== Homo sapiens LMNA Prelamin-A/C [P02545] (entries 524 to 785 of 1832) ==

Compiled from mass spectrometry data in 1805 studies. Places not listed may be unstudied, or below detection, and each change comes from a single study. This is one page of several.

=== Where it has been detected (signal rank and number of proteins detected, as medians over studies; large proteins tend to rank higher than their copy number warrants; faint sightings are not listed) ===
NIH:OVCAR-3 cells: no. 110 of 4900 (1 study)
SK-N-BE(2) cells: no. 130 of 6600 (2 studies, 27 to 230)
peripheral blood leukemia cells: no. 120 of 5600 (3 studies, 110 to 160)
duodenum: no. 59 of 1300 (2 studies, 31 to 87)
HCC1937 cells: no. 100 of 4100 (1 study)
meninges: no. 86 of 2800 (2 studies, 40 to 130)
U1 cells (Homo sapiens with Human immunodeficiency virus 1): no. 130 of 6400 (1 study)
sonicate fluid: no. 72 of 1900 (2 studies, 35 to 110)
peritoneum: no. 30 of 320 (1 study)
NB4 cells: no. 130 of 6000 (1 study)
SK-MEL-147 cells: no. 150 of 8000 (1 study)
esophageal epithelium: no. 86 of 2500 (1 study)
maternal-fetal contact region: no. 60 of 1200 (1 study)
SIG-M5 cells: no. 130 of 5800 (1 study)
palmar fascia: no. 22 of 160 (1 study)
SK-MEL-2 cells: no. 160 of 8000 (1 study)
BLM cells: no. 150 of 7700 (1 study)
SET-2 cells: no. 130 of 5900 (1 study)
naive pluripotent stem cells: no. 120 of 4300 (1 study)
aortic valve: no. 110 of 3800 (1 study)
LNCaP AI cells: no. 140 of 6700 (1 study)
NCI-H2030 cells: no. 140 of 6500 (2 studies, 110 to 180)
cardiac organoids: no. 130 of 5200 (2 studies, 89 to 170)
H292 cells: no. 73 of 1700 (1 study)
H460 cells: no. 120 of 4800 (2 studies, 22 to 230)
lymphoblastoid cells: no. 110 of 3600 (2 studies, 94 to 120)
A549-ACE2 cells: no. 140 of 5700 (3 studies, 37 to 330)
H1299 cells: no. 160 of 7300 (3 studies, 140 to 760)
HK-2 cells (Homo sapiens with Severe acute respiratory syndrome coronavirus 2): no. 120 of 4300 (1 study)
prostate cancer cells: no. 130 of 4500 (4 studies, 14 to 250)
A549-ACE2 cells (Homo sapiens with Severe acute respiratory syndrome-related coronavirus): no. 140 of 5700 (1 study)
A549-ACE2 cells (Homo sapiens with Severe acute respiratory syndrome coronavirus 2): no. 140 of 5700 (3 studies, 43 to 290)
femoral artery: no. 110 of 3600 (1 study)
air-liquid interface bronchial epithelial cultures (Homo sapiens with Rhinovirus C): no. 83 of 1900 (1 study)
kidney stone: no. 38 of 400 (1 study)
monocyte-derived dendritic cells: no. 88 of 2100 (1 study)
RKO cells: no. 140 of 5200 (9 studies, middle half 120 to 240)
OV231 cells: no. 170 of 7200 (1 study)
infrarenal aorta: no. 95 of 2300 (1 study)
triple-negative breast cancer cells: no. 94 of 2300 (1 study)
LX-2 cells: no. 170 of 7300 (2 studies, 69 to 270)
embryo: no. 69 of 1200 (1 study)
SH-SY5Y cells: no. 170 of 7100 (16 studies, middle half 70 to 340)
SQ20B cells: no. 110 of 3200 (1 study)
microglia: no. 170 of 7200 (1 study)
pancreatic cancer cell lines: no. 120 of 3500 (1 study)
gingival epithelial cells: no. 69 of 1100 (1 study)
bone marrow plasma cells: no. 140 of 4900 (2 studies, 10 to 280)
JJN-3 cells: no. 190 of 8400 (1 study)
Caki-1 cells: no. 99 of 2200 (3 studies, 33 to 160)
monocytes (Homo sapiens with Zika virus): no. 110 of 2800 (1 study)
lung microvascular endothelial cells: no. 140 of 4600 (1 study)
CD4+ CAR-T cells: no. 150 of 5100 (1 study)
macrophages: no. 130 of 3600 (2 studies, 70 to 190)
HK-2 cells: no. 150 of 4600 (2 studies, 77 to 220)
cytotrophoblast progenitor cells: no. 120 of 2900 (1 study)
colon goblet cells: no. 180 of 6800 (1 study)
OPM-2 cells: no. 200 of 8100 (1 study)
intracranial artery: no. 46 of 420 (1 study)
pancreatic β-like cell spheroids: no. 110 of 2400 (1 study)
adrenal medulla: no. 110 of 2400 (1 study)
MV4-11 cells: no. 180 of 6300 (6 studies, 71 to 380)
skin epidermis: no. 35 of 240 (1 study)
BT-474 cells: no. 170 of 5800 (4 studies, 10 to 480)
leukemic stem/progenitor cells: no. 200 of 7800 (1 study)
D283 Med cells: no. 230 of 9600 (1 study)
LPS141 cells: no. 220 of 8200 (1 study)
C3A cells: no. 140 of 3400 (1 study)
AML blasts: no. 180 of 5800 (2 studies, 120 to 240)
iPSC-derived cardiomyocytes: no. 160 of 4600 (8 studies, middle half 82 to 930)
iPSC-derived neural cells: no. 220 of 8300 (1 study)
Caco-2 cells: no. 160 of 4500 (7 studies, 14 to 870)
T cells: no. 150 of 3900 (6 studies, 65 to 240)
22Rv1 cells: no. 170 of 5100 (9 studies, middle half 67 to 290)
mammary epithelial and breast cancer cell lines: no. 160 of 4300 (1 study)
BeWo b30 cells: no. 160 of 4000 (1 study)
vertebra: no. 190 of 5700 (1 study)
cardiac microtissue: no. 140 of 3300 (1 study)
Ishikawa cells: no. 180 of 5400 (2 studies, 78 to 290)
SEM cells: no. 230 of 8100 (1 study)
right atrial appendage: no. 160 of 3900 (1 study)
tonsil: no. 150 of 3600 (2 studies, 99 to 200)
Mono-Mac-6 cells: no. 200 of 6000 (1 study)
lens capsule: no. 66 of 680 (2 studies, 59 to 74)
interventricular septum: no. 190 of 5400 (1 study)
AMO-1 cells: no. 160 of 3900 (2 studies, 25 to 300)
hair shaft: no. 54 of 440 (3 studies, 52 to 140)
uterine fluid: no. 130 of 2400 (1 study)
trophoblast stem cells: no. 190 of 5200 (2 studies, 41 to 340)
pelvis bone marrow: no. 200 of 5500 (1 study)
liver: no. 180 of 4700 (21 studies, middle half 120 to 240)
brain capillary: no. 53 of 390 (1 study)
293T cells (Homo sapiens with Severe acute respiratory syndrome coronavirus 2): no. 240 of 7600 (1 study)
skin organoid epidermis: no. 230 of 7100 (1 study)
thrombus: no. 130 of 2300 (1 study)
mural thrombus: no. 110 of 1700 (1 study)
medulloblastoma: no. 240 of 7700 (2 studies, 230 to 250)
small intestine epithelium: no. 82 of 890 (1 study)
kidney cortex: no. 150 of 3100 (3 studies, 35 to 800)
skeletal muscle fibers: no. 130 of 2200 (7 studies, 37 to 180)
olfactory bulb: no. 150 of 3000 (2 studies, 150 to 160)
heart: no. 140 of 2400 (6 studies, 42 to 290)
pelvis: no. 210 of 5400 (1 study)
ocular surface: no. 110 of 1600 (1 study)
stem cell-derived islets: no. 190 of 4700 (1 study)
HEL cells: no. 210 of 5500 (1 study)
imBMEP-A cells: no. 170 of 3500 (1 study)
medulloblastoma tumor: no. 260 of 8300 (1 study)
Flp-In T-REx 293 cells: no. 270 of 8300 (1 study)
LGG275 astrocytoma cells: no. 210 of 5300 (1 study)
vertebra bone marrow: no. 220 of 5400 (1 study)
OVSAHO cells: no. 210 of 5000 (1 study)
MKL-1 cells (Homo sapiens with Merkel cell polyomavirus): no. 190 of 3900 (1 study)
3D intestinal model: no. 99 of 1100 (1 study)
WM989-A6-G3 cells: no. 51 of 280 (1 study)
appendix: no. 140 of 2000 (1 study)
abdominal aorta: no. 75 of 600 (1 study)
K562 cells: no. 240 of 5900 (24 studies, middle half 97 to 310)
QBI-293 cells: no. 260 of 7000 (1 study)
podocytes: no. 160 of 2700 (2 studies, 27 to 300)
left ventricle: no. 220 of 5000 (5 studies, 120 to 300)
differentiated SH-SY5Y cells: no. 120 of 1300 (1 study)
HAP1 cells: no. 260 of 7000 (12 studies, middle half 130 to 460)
SW1463 cells: no. 290 of 8600 (1 study)
heart left ventricle: no. 180 of 3100 (5 studies, 110 to 270)
LNCaP-abl cells: no. 140 of 1900 (1 study)
brainstem: no. 210 of 4000 (1 study)
circulating osteoprogenitor cells: no. 170 of 2900 (1 study)
trophectoderm-like cells: no. 300 of 8600 (1 study)
pancreatic stellate cells: no. 170 of 2600 (2 studies, 58 to 280)
rectal cancer: no. 210 of 4000 (1 study)
umbilical artery: no. 74 of 500 (1 study)
CD4+ T cells: no. 170 of 2700 (5 studies, 81 to 1400)
cervix: no. 71 of 460 (1 study)
embryoid bodies: no. 230 of 4700 (1 study)
glioblastoma tumor: no. 190 of 3100 (1 study)
iPSC-derived skeletal muscle cells: no. 120 of 1200 (1 study)
left ventricle myocardium: no. 140 of 1800 (2 studies, 73 to 210)
CD8+ CAR-T cells: no. 270 of 6400 (1 study)
hTERT-BJ-5ta fibroblasts: no. 160 of 2300 (1 study)
premotor cortex: no. 210 of 3700 (1 study)
MM6 cells: no. 260 of 5900 (1 study)
BE(2)-C cells: no. 300 of 7400 (1 study)
intestine: no. 170 of 2400 (2 studies, 58 to 280)
UMRC-2 cells: no. 170 of 2400 (1 study)
hepatocytes: no. 200 of 3500 (7 studies, 100 to 450)
inner annulus fibrosus: no. 110 of 970 (1 study)
prostate tumor xenograft: no. 130 of 1500 (1 study)
vagina (microbial community with Homo sapiens): no. 79 of 520 (1 study)
HMy2.C1R cells: no. 300 of 7700 (1 study)
CD3+ T cells: no. 190 of 3100 (1 study)
Purkinje cells: no. 210 of 3400 (1 study)
MKN45 cells: no. 180 of 2400 (1 study)
SK-N-BE(2)-C cells: no. 240 of 4700 (1 study)
cortical organoids: no. 250 of 4900 (4 studies, 48 to 2400)
saliva (microbial community with Homo sapiens): no. 120 of 1100 (1 study)
soleus muscle: no. 240 of 4700 (2 studies, 190 to 300)
3D intestinal model (Homo sapiens with Entamoeba histolytica): no. 130 of 1200 (1 study)
anus: no. 180 of 2600 (1 study)
iPSC-derived cardiac cells: no. 300 of 6800 (1 study)
high-grade glioma: no. 220 of 3500 (2 studies, 140 to 290)
Hs68 cells: no. 120 of 1200 (1 study)
hepatocyte spheroids: no. 210 of 3200 (3 studies, 160 to 300)
MO3.13 cells: no. 160 of 1800 (4 studies, 77 to 390)
SU-DIPGXIII cells: no. 190 of 2600 (1 study)
skeletal muscle: no. 180 of 2100 (17 studies, middle half 140 to 220)
arterial media: no. 100 of 670 (1 study)
NP/inner annulus fibrosus: no. 120 of 990 (1 study)
placenta: no. 160 of 1600 (3 studies, 50 to 220)
HFE145 cells: no. 190 of 2400 (1 study)
MEG-01 cells: no. 340 of 7300 (2 studies, 75 to 600)
jejunal mucosa: no. 320 of 6400 (1 study)
fingerprint skin: no. 30 of 57 (1 study)
HMC3 cells: no. 360 of 8200 (1 study)
Merkel cell carcinoma xenograft tumor (Homo sapiens with Mus musculus): no. 410 of 11000 (1 study)
CD34+ hematopoietic stem/progenitor cells: no. 340 of 7000 (1 study)
lung fibroblasts on scaffold: no. 80 of 390 (1 study)
cancer cell lines: no. 340 of 6900 (2 studies, 19 to 660)
primary hepatocytes: no. 290 of 4900 (3 studies, 250 to 1100)
U937 cells: no. 300 of 4900 (5 studies, 120 to 540)
jejunal enterocytes: no. 340 of 6200 (1 study)
brain: no. 290 of 4700 (5 studies, 150 to 910)
endometrium: no. 270 of 4000 (1 study)
nucleus pulposus: no. 120 of 830 (1 study)
hippocampus: no. 290 of 4100 (3 studies, 150 to 900)
iPSC-derived macrophages: no. 310 of 4500 (4 studies, 52 to 370)
MM.1S cells: no. 340 of 5600 (8 studies, middle half 210 to 780)
peripheral blood mononuclear cells: no. 360 of 5900 (5 studies, 360 to 790)
epiretinal membrane: no. 160 of 1200 (1 study)
gingival crevicular fluid (Homo sapiens with microbial community): no. 240 of 2500 (1 study)
lymph: no. 77 of 250 (1 study)
mobilized peripheral blood CD34+ cells: no. 440 of 8300 (1 study)
HCT-15 cells: no. 380 of 5900 (2 studies, 270 to 480)
iPSC-derived microglia: no. 340 of 4800 (4 studies, 48 to 560)
LNCaP cells: no. 350 of 5000 (8 studies, middle half 200 to 770)
HEK293 cells: no. 370 of 5500 (52 studies, middle half 200 to 620)
pluripotent stem cells: no. 380 of 5600 (1 study)
HMEC-1 cells: no. 290 of 3300 (1 study)
PANC-1 and stellate cell co-culture: no. 240 of 2200 (1 study)
vertebral bone: no. 97 of 360 (1 study)
iPSC-derived cortical neurons: no. 380 of 5500 (2 studies, 300 to 470)
seminal vesicle: no. 220 of 1800 (1 study)
OCI cells: no. 280 of 2900 (1 study)
HFF cells infected with parasites (Toxoplasma gondii with Homo sapiens): no. 340 of 4000 (1 study)
conventional CD4+ T cells: no. 290 of 3000 (1 study)
embryonic stem cells: no. 450 of 6900 (5 studies, 300 to 3600)
CD8+ T cells: no. 270 of 2400 (4 studies, 41 to 1200)
white matter: no. 240 of 2000 (6 studies, 160 to 480)
T-REx-293 cells: no. 460 of 7100 (2 studies, 420 to 510)
BJ fibroblasts: no. 280 of 2500 (1 study)
293T cells: no. 410 of 5400 (2 studies, 230 to 590)
Expi293F cells: no. 330 of 3400 (1 study)
Huh7 xenograft tumor (Homo sapiens with Mus musculus): no. 370 of 4400 (1 study)
KBM-7 cells: no. 490 of 7500 (1 study)
lymphoma cell lines: no. 540 of 9100 (1 study)
A673 cells: no. 440 of 5900 (2 studies, 93 to 790)
bile: no. 260 of 2000 (2 studies, 240 to 290)
pluripotent stem cell-derived neurons: no. 370 of 4100 (1 study)
KMS-34 cells: no. 410 of 4700 (1 study)
cerebellum: no. 370 of 3700 (5 studies, 170 to 880)
hESC-derived organoids: no. 520 of 7200 (1 study)
jaw bone: no. 84 of 190 (1 study)
ES-2 cells: no. 430 of 4800 (1 study)
KCNR cells: no. 580 of 8700 (1 study)
cerebral cortex: no. 460 of 5500 (5 studies, 390 to 750)
cerebral organoids: no. 460 of 5400 (9 studies, middle half 220 to 510)
Huh-7 Lunet cells: no. 330 of 2700 (1 study)
MUTZ-3 cells: no. 410 of 4200 (1 study)
prefrontal cortex: no. 450 of 5000 (2 studies, 200 to 700)
hippocampal graft (Homo sapiens with Mus musculus): no. 560 of 7600 (1 study)
saliva: no. 180 of 740 (7 studies, 100 to 490)
sputum: no. 240 of 1400 (4 studies, 180 to 1600)
skeletal muscle organoids: no. 200 of 920 (1 study)
peripheral blood AML blasts: no. 490 of 5500 (1 study)
brain parenchyma: no. 160 of 570 (1 study)
CaOV3 cells: no. 480 of 5000 (1 study)
HEK293T cells (Homo sapiens with Severe acute respiratory syndrome coronavirus 2): no. 490 of 5200 (1 study)
type 1 skeletal muscle fibers: no. 290 of 1900 (1 study)
Mast97 cells: no. 640 of 8700 (1 study)
feces (microbial community with Homo sapiens): no. 91 of 180 (1 study)
NT2 cells: no. 540 of 6100 (2 studies, 290 to 790)
HEK293T cells: no. 500 of 5200 (45 studies, middle half 370 to 1000)
MDA-MB-415 cells: no. 440 of 4000 (1 study)
middle temporal gyrus: no. 400 of 3200 (1 study)
type 2 skeletal muscle fibers: no. 310 of 1900 (1 study)
neural retina: no. 200 of 810 (1 study)
mammary xenograft tumor (Homo sapiens with Mus musculus): no. 650 of 8100 (1 study)
OV81.2 cells: no. 620 of 7200 (1 study)
inner limiting membrane: no. 190 of 670 (1 study)
retina: no. 470 of 4100 (2 studies, 430 to 510)
articular cartilage superficial zone: no. 82 of 120 (1 study)
ChiPS4 cells: no. 460 of 3900 (1 study)
OMM2.3 cells: no. 430 of 3300 (1 study)
substantia nigra: no. 430 of 3200 (4 studies, 340 to 800)
iPSC-derived midbrain dopaminergic neurons: no. 620 of 6800 (2 studies, 130 to 1100)
sensorimotor cortex: no. 430 of 3200 (1 study)
motor cortex: no. 420 of 3000 (1 study)
diffuse intrinsic pontine glioma cells: no. 390 of 2600 (1 study)
frontal cortex: no. 450 of 3500 (6 studies, 280 to 890)
dorsolateral prefrontal cortex: no. 410 of 2800 (1 study)
dentate gyrus: no. 540 of 4900 (1 study)
iPSC-derived midbrain progenitor cells: no. 630 of 6700 (1 study)